# Staphylococcus aureus dabA (Probable inorganic carbon transporter subunit DabA) [Q2G0W1]

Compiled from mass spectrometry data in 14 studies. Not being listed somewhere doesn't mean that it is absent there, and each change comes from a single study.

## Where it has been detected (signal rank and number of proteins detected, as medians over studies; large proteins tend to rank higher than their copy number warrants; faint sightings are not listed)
cultured cells [no. 900 of 1500 (10 studies, middle half 800 to 1000)]

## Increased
Staphylococcus aureus USA300 JE2 strains grown in Mueller-Hinton broth; monensin-resistant mutant 2 vs susceptible parent strain: 1.3-fold (n=2)
Staphylococcus aureus NCTC 8325 cultures in exponential growth phase; 3.13 µM I16 vs DMSO, exponential phase: 3.4-fold (n=3)
Staphylococcus aureus USA300 Lac (JE2) cells; 6 µM L15 (5 h) vs DMSO: 2.1-fold (n=4)
Staphylococcus aureus JE2 (MRSA) cultures grown on agar; growth on bovine serum vs growth on BHI: 6.3-fold (n=5)

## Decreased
S. aureus Newman cultured in TSB; crizotinib (0.5x MIC, 1 h) vs untreated: 1.8-fold (n=3)
ciprofloxacin-sensitive Staphylococcus aureus (strain NCTC 8325 background); A549 cell infection environment vs TSB medium: 4-fold (n=3)
ciprofloxacin-resistant Staphylococcus aureus (strain NCTC 8325 background) vs ciprofloxacin-sensitive Staphylococcus aureus (strain NCTC 8325 background); ciprofloxacin-resistant vs ciprofloxacin-sensitive strain, both in TSB medium: 2.8-fold (n=3)
cells of Staphylococcus aureus USA300 LAC grown in TSB; 6 h vs 3 h of growth: 1.7-fold (n=4)
cells of Staphylococcus aureus USA300 LAC grown in TSB; 16 h vs 3 h of growth: 2.6-fold (n=4)
Staphylococcus aureus JE2 (MRSA) cultures grown on agar; growth in milk vs growth on bovine serum: 4.4-fold (n=5)